## Reversed-phase negative-mode metabolites in EDTA plasma of adult women

A 10 µL aliquot of EDTA plasma from adult women in a pregnancy-related cohort was extracted with water and acetonitrile and profiled by untargeted reversed-phase LC-MS in negative ion mode. Negative mode captures acidic metabolites such as fatty acids, steroid sulfates, bile acids and many environmental chemicals.

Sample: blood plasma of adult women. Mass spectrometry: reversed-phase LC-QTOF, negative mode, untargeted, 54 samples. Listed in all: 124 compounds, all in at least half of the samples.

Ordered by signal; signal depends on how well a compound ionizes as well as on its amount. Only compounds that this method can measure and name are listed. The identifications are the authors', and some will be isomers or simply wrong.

| rank | molecule | found in |
| --- | --- | --- |
| 1 | LPC 16:0 | 54/54 |
| 2 | LPC 18:0 | 54/54 |
| 3 | LPC 18:2 | 54/54 |
| 4 | LPC 18:1 | 54/54 |
| 5 | Dehydroepiandrosterone sulfate | 54/54 |
| 6 | PC 18:0_18:2 | 54/54 |
| 7 | Cholesterol sulfate | 54/54 |
| 8 | SM 18:1;O2/16:0 | 54/54 |
| 9 | Oleic acid | 54/54 |
| 10 | PC 18:2_18:2 | 54/54 |
| 11 | PC O-16:0/2:0 | 54/54 |
| 12 | Linoleic acid | 54/54 |
| 13 | p-Cresol sulfate | 54/54 |
| 14 | Palmitic acid | 54/54 |
| 15 | Docosahexaenoic acid | 54/54 |
| 16 | 2-Oxoglutaric acid | 54/54 |
| 17 | Arachidonic acid | 54/54 |
| 18 | Glycochenodeoxycholic acid | 54/54 |
| 19 | PC O-16:0/20:4 | 54/54 |
| 20 | Bilirubin | 54/54 |
| 21 | LPE 18:1 | 54/54 |
| 22 | SM 18:1_18:1 | 54/54 |
| 23 | LPE 18:0 | 54/54 |
| 24 | LPC 17:0 | 54/54 |
| 25 | LPE 16:0 | 54/54 |
| 26 | LPC 14:0 | 54/54 |
| 27 | PC O-16:0/20:5 | 54/54 |
| 28 | Palmitoleic acid | 54/54 |
| 29 | Sphingosine 1-phosphate | 54/54 |
| 30 | Glycodeoxycholic acid | 52/54 |
| 31 | Indoxyl sulfate | 54/54 |
| 32 | 3-Methyl-2-oxovaleric acid | 54/54 |
| 33 | Pregnenolone sulfate | 54/54 |
| 34 | Deoxycholic acid | 53/54 |
| 35 | Taurochenodeoxycholic acid | 54/54 |
| 36 | Linolenic acid | 54/54 |
| 37 | Glycocholic acid | 54/54 |
| 38 | Ethyl glucuronide | 40/54 |
| 39 | Cortisol | 54/54 |
| 40 | Adrenic acid | 54/54 |
| 41 | Docosapentaenoic acid | 54/54 |
| 42 | FA 20:3 | 54/54 |
| 43 | 2-Hydroxybutyric acid | 54/54 |
| 44 | SM | 54/54 |
| 45 | Diethyl phosphate | 54/54 |
| 46 | Androsterone glucuronide or Etiocholanolone glucuronide | 54/54 |
| 47 | Cer 18:1;O2/16:0 | 54/54 |
| 48 | EPA | 54/54 |
| 49 | LPC 20:0 | 54/54 |
| 50 | Glycoursodeoxycholic acid | 51/54 |
| 51 | POVPC | 54/54 |
| 52 | LPA 18:1 | 54/54 |
| 53 | Taurodeoxycholic acid | 46/54 |
| 54 | Perfluoroheptanoic acid | 54/54 |
| 55 | Myristic acid | 54/54 |
| 56 | PE 18:2_18:2 | 53/54 |
| 57 | Phenylacetylglutamine | 54/54 |
| 58 | Cortisone | 54/54 |
| 59 | Hippuric acid | 51/54 |
| 60 | PC O-16:0/22:6 | 54/54 |
| 61 | Heptadecanoic acid | 54/54 |
| 62 | Sphinganine 1-phosphate | 54/54 |
| 63 | 1-Hexadecanol | 54/54 |
| 64 | Pregnanediol glucuronide | 53/54 |
| 65 | Cer 18:1;O2/18:1 | 54/54 |
| 66 | Thyroxine | 54/54 |
| 67 | LPC 24:0 | 54/54 |
| 68 | NNAL | 54/54 |
| 69 | Dimethyl phosphate | 54/54 |
| 70 | Taurocholic acid | 44/54 |
| 71 | Lauric acid | 54/54 |
| 72 | Hyodeoxycholic acid or Ursodeoxycholic acid | 54/54 |
| 73 | LPC 22:0 | 54/54 |
| 74 | Perfluorohexanoic acid | 54/54 |
| 75 | 12,13-DiHOME | 54/54 |
| 76 | Taurolithocholic acid | 54/54 |
| 77 | N-Acetyl-S-(4-hydroxy-2-buten-1-yl)cysteine | 42/54 |
| 78 | 9-HODE | 54/54 |
| 79 | Mandelic acid or 3-Hydroxyphenylacetic acid | 54/54 |
| 80 | Protoporphyrin | 54/54 |
| 81 | DHEA sulfate | 54/54 |
| 82 | N-Palmitoyl taurine | 54/54 |
| 83 | Cortolone | 54/54 |
| 84 | p-Cresol | 47/54 |
| 85 | Phenylacetic acid | 54/54 |
| 86 | Perfluorooctanesulfonic acid | 54/54 |
| 87 | Taurohyodeoxycholic acid or Tauroursodeoxycholic acid | 54/54 |
| 88 | Hydroxyphenyllactic acid | 53/54 |
| 89 | Ethylparaben | 54/54 |
| 90 | 13-HODE | 54/54 |
| 91 | 9,10-DiHOME | 54/54 |
| 92 | PC O-18:0/2:0 | 54/54 |
| 93 | Pentachlorophenol | 54/54 |
| 94 | PE 16:0_16:0 | 54/54 |
| 95 | LPC 26:0 | 54/54 |
| 96 | 2,2',4,4'-Tetrahydroxybenzophenone | 54/54 |
| 97 | FA 24:1 | 54/54 |
| 98 | 9-HpODE or 13-HpODE | 54/54 |
| 99 | Estrone sulfate | 43/54 |
| 100 | MG 20:4 | 54/54 |
| 101 | Palmitoylethanolamide | 54/54 |
| 102 | Lithocholic acid | 54/54 |
| 103 | 4-Hydroxyphenylacetic acid or 2-Hydroxyphenylacetic acid | 27/54 |
| 104 | Corticosterone or Cortexolone | 54/54 |
| 105 | Indole-3-acetic acid | 48/54 |
| 106 | CAR 16:0 | 54/54 |
| 107 | Epipregnanolone sulfate or Epiallopregnanolone sulfate | 27/54 |
| 108 | Vanillylmandelic acid | 50/54 |
| 109 | Glycolithocholic acid | 48/54 |
| 110 | 5-Hydroxyindoleacetic acid | 54/54 |
| 111 | MG 18:1 | 28/54 |
| 112 | Perfluoropentanoic acid | 54/54 |
| 113 | 3,5,6-Trichloro-2-pyridinol | 46/54 |
| 114 | N-Acetylphenylalanine | 54/54 |
| 115 | Perfluorotridecanoic acid | 54/54 |
| 116 | Indole-3-ethanol | 54/54 |
| 117 | Monoethyl phthalate | 53/54 |
| 118 | 3-Hydroxyanthranilic acid | 47/54 |
| 119 | Perfluoroheptanesulfonic acid | 54/54 |
| 120 | Indole-3-carboxylic acid | 53/54 |
| 121 | 3-Hydroxybenzoic acid | 54/54 |
| 122 | Estriol 16-glucuronide | 54/54 |
| 123 | 11beta-Hydroxyandrosterone | 53/54 |
| 124 | CAR 18:0 | 28/54 |

Lysophosphatidylcholines lead, with DHEA sulfate and cholesterol sulfate close behind, consistent with DHEA sulfate being the most abundant circulating adrenal steroid. Bilirubin, glycine- and taurine-conjugated bile acids and free fatty acids are prominent, and perfluorinated alkyl acids and phthalate metabolites are detected as exposure markers.